**dhs1, deoxyhypusine synthase in Haloferax volcanii [HVO_2297]**

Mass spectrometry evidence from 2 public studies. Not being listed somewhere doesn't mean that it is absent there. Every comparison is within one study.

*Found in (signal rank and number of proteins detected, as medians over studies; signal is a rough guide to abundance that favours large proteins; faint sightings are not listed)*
- cultured cells  #1200 of 2200 (1 study)

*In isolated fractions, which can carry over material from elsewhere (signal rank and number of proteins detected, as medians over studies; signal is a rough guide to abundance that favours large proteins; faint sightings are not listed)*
- cultured cells, soluble fraction  #180 of 2200 (1 study)
- cultured cells, membranes  #350 of 2200 (1 study)